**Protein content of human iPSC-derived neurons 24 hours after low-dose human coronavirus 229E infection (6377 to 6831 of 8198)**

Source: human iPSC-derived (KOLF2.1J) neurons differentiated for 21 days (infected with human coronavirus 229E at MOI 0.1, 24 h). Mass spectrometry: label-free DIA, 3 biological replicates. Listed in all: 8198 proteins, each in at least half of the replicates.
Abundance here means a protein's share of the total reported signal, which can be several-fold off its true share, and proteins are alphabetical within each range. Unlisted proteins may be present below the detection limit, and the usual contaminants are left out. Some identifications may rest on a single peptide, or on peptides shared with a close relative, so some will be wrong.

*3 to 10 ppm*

  AATF
  ABCA2
  ABCA5
  ABCA7
  ACAD10
  ACTR5
  ADAM19
  ADCK5
  ADI1
  AFTPH
  ALG13
  ALKBH6
  ALKBH7
  ANGEL2
  ANKRD16
  ANKRD27
  ANXA11
  ARAF
  ARAP1
  ARHGEF1
  ARHGEF6
  ARL6IP6
  ASB1
  ASIC4
  ASNSD1
  ATRAID
  ATRNL1
  B4GALNT4
  BACC1
  BBS2
  BBS9
  BEND5
  BICD2
  BIVM
  BORCS6
  BRD8
  BRPF3
  BRWD3
  BTBD1/BTBD2
  BTBD9
  BUB1
  C15orf40
  C5orf24
  C9orf78
  CAAP1
  CACNA1H
  CARD8
  CARMIL1
  CASD1
  CBX4
  CCDC120
  CCDC136
  CCDC86
  CCNE1
  CCT6B
  CD99L2
  CDK13
  CDK19/CDK8
  CDK4
  CDKN1B
  CDKN2D
  CEP120
  CEP152
  CERK
  CFAP36
  CHAC2
  CHCHD2P9/CHCHD2
  CHD1L
  CHD5
  CHD6
  CHD9
  CHGB
  CHIC2
  CHPF
  CHPF2
  CHRNB3
  CHST10
  CHST15
  CHST8
  CKAP2
  CLEC3B
  CNEP1R1
  COA6
  CROT
  CRTC3
  CTDSPL2
  CXorf38
  CYP46A1
  DAB1
  DBNDD1
  DCAF15
  DCAF16
  DCHS1
  DCUN1D4
  DENND11
  DENND4A
  DENND6A
  DENND6B
  DGCR8
  DGKI
  DHX34
  DIMT1
  DLGAP2
  DLGAP3
  DNAJC12
  DNMBP
  DROSHA
  DSP
  DSTYK
  DUS1L
  DUSP22
  DYNC2I2
  EBF2
  ECHDC3
  EDRF1
  EFCAB7
  EFNA5
  EFNB1
  ELP5
  ELP6
  ENTPD5
  ERAL1
  ERCC5
  ERCC6
  ERO1B
  ESF1
  ETNK2
  EYA1
  EYA3
  FADD
  FAM131B
  FAM13C
  FAM32A
  FANCI
  FBLIM1
  FBN1
  FBXL17
  FBXO9
  FBXW5
  FCHO2
  FCSK
  FGFR1/FGFR3/FGFR4/…
  FHDC1
  FHOD3
  FIGNL2
  FRMPD4
  FTSJ1
  FXN
  GAL3ST3
  GARRE1
  GAS6
  GDF6
  GFRA2
  GGA2
  GLRA2
  GLS2
  GMPR
  GOLGA1
  GOLGA5
  GPALPP1
  GPAM
  GPATCH1
  GPC4
  GPN3
  GSE1
  GTDC1
  HCN1
  HEXD
  HGH1
  HGSNAT
  HMGN1
  HNF1B/HNF1A/HMBOX1
  HOMER2
  HOOK1
  HS3ST3A1/HS3ST3B1/HS3ST6
  HSD11B1L
  HTRA1
  HUS1
  HYCC1
  HYI
  IFFO2/IFFO1
  IFRD1
  IFT52
  IFT56
  IFT81
  ING5
  INHBE
  IQCB1
  IQSEC3
  JAK1
  KAT8
  KCND1
  KCNN3
  KCTD9
  KDM2A
  KDM5A
  KHNYN
  KIAA1549L
  KICS2
  KLHDC10
  KLHL12
  KLHL25
  KMT2D
  KMT5C
  KPTN
  LAMTOR4
  LARGE1
  LENG8
  LINGO2
  LLPH
  LRRC24
  LRRC73
  LSM10
  LSM11
  MAD2L1BP
  MAGEE1
  MATCAP1
  MCC
  MCF2L2
  MED6
  MFSD5
  MGME1
  MGMT
  MIF4GD
  MINAR1
  MKRN1
  MMP3
  MNAT1
  MOV10
  MTERF3
  MTERF4
  MTHFS
  MTM1
  MTMR8
  MTURN
  MYL3/MYL1
  MYO16
  N4BP2
  N4BP3
  NAAA
  NCAPG
  NEK3
  NETO2
  NKTR
  NLRX1
  NOA1
  NOM1
  NOP53
  NRDE2
  NRG1
  NRN1
  NSUN6
  NVL
  NXPH2/NXPH1
  NXPH4
  NYAP2
  OBSL1
  ORC2
  ORMDL2
  OTUD7B
  P4HA2
  PARD6A
  PBXIP1
  PCDHA4
  PCDHB10
  PCMTD1
  PCMTD2
  PCNX3
  PDZD4
  PEX6
  PGGT1B
  PGPEP1
  PHF10
  PHF3
  PHOSPHO2
  PIK3R3
  PIP5K1A
  PJA1
  PKP4
  PLEKHF1
  PLEKHO2
  PLPP1
  PMS1
  PMS2
  PNMA8A
  POGK
  POLI
  POLR2D
  PPAN
  PPCDC
  PPEF1
  PPP1R14A
  PRIM1
  PRIM2
  PRR12
  PSEN1
  PSME3IP1
  PTPDC1
  PTPN13
  PTPN21
  PTPRK/PTPRM
  PWWP3A
  PXMP2
  R3HDM1
  R3HDM2
  RAB3IL1
  RAD1
  RAD17
  RBFOX1
  RBM7
  RCBTB1
  RCCD1
  REPIN1
  RGMB
  RGP1
  RGS7BP
  RHOG
  RIN2
  RNF121/RNF175
  RNF139
  RNF146
  RNFT2
  RPP21
  RPP25L
  RPS6KA6
  RRP7A
  RSRC1
  RTKN
  RUSC1
  S100A10
  S100A11
  SALL2/SALL3/SALL1
  SCGN
  SEMA6B
  SEMA6C
  SENP7
  SEPSECS
  SETD2
  SF3B5
  SFRP1
  SGSM1
  SHMT1
  SIPA1
  SLC29A2
  SLC35F6
  SLC36A4
  SLC4A10
  SLC4A3
  SLC9B2
  SLFN5
  SLITRK3
  SLU7
  SMAP
  SNAPIN
  SNTA1
  SNUPN
  SNX8
  SPIRE2
  SPRED2
  SPRED3
  SS18L1
  ST3GAL1
  ST8SIA2
  STAT5A
  STIM2
  STX10
  STX4
  SUFU
  SUPT20H
  SVIL
  SVIP
  SYAP1
  SYS1
  SYT4
  TACC1
  TASOR
  TBC1D1
  TBC1D20
  TBC1D8
  TCEAL4
  TCN2
  TDRD3
  TENT4B
  TGS1
  THG1L
  TIGD1
  TM2D1
  TMEM130
  TMEM131
  TMEM151A
  TMEM161B
  TMEM178A
  TMEM248
  TMEM59L
  TNFAIP1
  TNK2
  TNKS
  TOE1
  TOMM7
  TOPBP1
  TOR3A
  TRAM1
  TRIM4
  TRIM9
  TRIP13
  TRMT61B
  TRPC4AP
  TRPM4
  TSSC4
  TTC38
  TTC4
  TULP4
  TXNDC15
  UAP1L1
  UHRF1
  ULK2
  UQCR11
  USP20
  USP27X
  USP3
  UTP11
  VAMP1
  VCPKMT
  VLDLR
  VPS13B
  VPS54
  WASHC3
  WDHD1
  WDR59
  WFS1
  WHR1
  WSB2
  XRCC4
  YAF2
  YEATS2
  YOD1
  YPEL5
  ZC3H12C
  ZDHHC13
  ZDHHC6
  ZDHHC9
  ZFAND6
  ZFTA
  ZFX/ZFY
  ZFYVE26
  ZFYVE27
  ZKSCAN1
  ZNF281
  ZNF358
  ZNF414
  ZNF536
  ZNF800
  ZNF830
  ZNF845/ZNF729/ZNF91/…
  ZNFX1